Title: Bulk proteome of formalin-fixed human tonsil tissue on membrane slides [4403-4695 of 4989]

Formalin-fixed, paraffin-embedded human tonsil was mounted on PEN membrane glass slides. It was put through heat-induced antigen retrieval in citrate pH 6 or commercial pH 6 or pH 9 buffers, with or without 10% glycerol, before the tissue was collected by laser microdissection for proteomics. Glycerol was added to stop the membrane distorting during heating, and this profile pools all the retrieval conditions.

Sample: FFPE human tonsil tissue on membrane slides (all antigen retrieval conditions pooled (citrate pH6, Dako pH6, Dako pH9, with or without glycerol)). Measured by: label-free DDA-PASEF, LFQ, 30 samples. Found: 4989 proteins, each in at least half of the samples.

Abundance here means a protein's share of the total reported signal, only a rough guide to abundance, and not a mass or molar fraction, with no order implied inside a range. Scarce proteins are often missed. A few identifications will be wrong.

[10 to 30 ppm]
AAMDC; ACBD5/ACBD4; ACD; ACP3; ACTR5; AGAP2; AKAP1; ALG1; ANKRD28; APOBEC3F; ARAF; ARHGAP18; ARHGEF12; ARID4B; ARPIN; ATAD2; ATG16L1.
ATP6AP1; ATP8A1; ATXN2; BCAS3; BCL7C/BCL7B; BCL9L; BCR; BDH1; BRD1; BTAF1; BUD13; C8orf82; C9orf78; CALHM6; CAMK4; CARD8; CARD9.
CASP6; CASP7; CAV2; CBR4; CCNT1; CDH11; CDYL; CEMIP2; CFDP1; CHD8; CHI3L1; CHMP6; CLCC1; CNPY4; COG1; COG6; COIL.
COQ7; CRBN; CYB5R4; DAG1; DAGLB; DCAF1; DCAKD; DCD; DCP1B; DDX60; DHTKD1; DHX29; DHX37; DMD; DMKN; DNAJC11; DTNBP1.
DUSP12; EBP; EGFL7; EIF1AD; EIF4E2; EIF4G3; EMC10; EMC8; ENGASE; ENPP1; EPSTI1; ERCC5; ETV6; EXOC1; FBXO6; FOXO3; FYN.
GBP5; GCOM1; GGT1/GGT2P/GGT3P; GLE1; GNAO1; GNE; GOLIM4; GOPC; GPATCH11; GPATCH8; GPC1; GPX3; GTF2E1; GTF3C2; Toll-like receptor 9 (H0Y858); HAAO; HDAC4/HDAC5.
HMGN5; HOPX; HPS6; HSBP1; HSD17B8; IFIT3; IMP4; INPPL1; INTS12; INTS4; INTS6; IRF2; IRF5; ITGA3; KDM2A; KIF1C/KIF1B; KLK13.
LACTB2; LARS2; LMF2; LPCAT2; LTN1; MAN2B2; MAP1B; MAPKAPK3; MARK3; MAST3; MCM3AP; MDN1; MED1; MED8; MEN1; METTL14; MINK1.
MINPP1; MIPEP; MLYCD; MMP19; MMP2; MOV10; MPZL1; MROH1; MRPL30; MRPL46; MRPS11; MRPS15; N4BP1; NAT1; NCOA7; NECTIN4; NEDD4/NEDD4L.
NEIL1; NES; NFKBIE; NKRF; NMD3; NR2C2AP; NRBF2; NSMCE3; NTHL1; NUFIP2; NXN; OCLN; PANK2; PAXBP1; PDGFRB; PEX5; PGM2L1.
PHF10; PHKA2; PIPSL/PIP5K1A; PIR; PITPNM1; PLA2G4B; PLXDC2; PMS2; POLA1; POLG; POLR1B; POLR1F; POLR1G; PPHLN1; PPIP5K2; PRIM1; PSPH.
PTGDS; PTPRJ; QSOX1; QTRT1; RAB12; RAB23; RABGEF1; RAI14; RALBP1; RALGAPB; RANBP10; RASA4/RASA4B; RBCK1; RBM45; RBM47; RBM4B; REPS1.
RHEB; RICTOR; RIF1; RIPOR1; RNF214; RNF31; RPE; RPS6KA5; RRP15; RSBN1; RSRC1; RWDD4; SDF2; SELENOO; SEMA4A; SERPINB7; SETD1A.
SH3BGRL2; SHROOM2; SIGLEC10; SIGLEC14/SIGLEC5; SKAP2; SLC12A6; SLC25A20; SLC2A6; SMARCAD1; SMARCD1; SMG1; SMG8; SNX11; SOD3; SP2; SPART; SPATS2.
SPRYD4; SRCAP; SSNA1; STEEP1; SURF6; TAB3; TAF4; TAF7; TAF9/TAF9B; TANK; TASOR; TBRG4; THEM4; TMED1; TMEM106B; TMEM120A; TMPRSS11D.
TMUB1; TNFRSF13B; TOE1; TP63; TRAF1; TRANK1; TRAPPC10; TRIM4; TRIM56; TRIP11; TSR2; TUBB3; TUBB4A; UAP1; UBAC2; UBE3C; UBL7.
USP6NL; UVRAG; VCAN; VPS37A; WDHD1; WDR48; WDR55; WDR7; WDR74; WDR89; YOD1; YTHDC2; ZC3H13; ZC3H7A; ZGPAT; ZMYND8; ZNF22.
ZNF318; ZNF414; ZNF574; ZNF830.